## ABAT 4-aminobutyrate aminotransferase, mitochondrial in Macaca fascicularis

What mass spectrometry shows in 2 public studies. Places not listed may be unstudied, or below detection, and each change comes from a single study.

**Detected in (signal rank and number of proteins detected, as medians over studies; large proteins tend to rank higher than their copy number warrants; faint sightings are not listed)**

- spinal cord	#180 of 5200 (1 study)
- cerebral cortex	#350 of 5300 (1 study)

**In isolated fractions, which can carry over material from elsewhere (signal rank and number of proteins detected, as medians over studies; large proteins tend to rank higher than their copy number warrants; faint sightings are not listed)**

- cerebral cortex, synaptosomes	#310 of 7900 (1 study)